## PABS domain-containing protein (SMS) in Felis catus

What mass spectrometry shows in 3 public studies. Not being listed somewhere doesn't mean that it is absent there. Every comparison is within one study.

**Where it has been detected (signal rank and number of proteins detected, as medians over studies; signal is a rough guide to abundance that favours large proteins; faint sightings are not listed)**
• oocytes  no. 300 of 3200 (1 study)
• renal cortex  no. 620 of 2600 (1 study)
• skeletal muscle  no. 730 of 2100 (1 study)
• renal medulla  no. 820 of 2400 (1 study)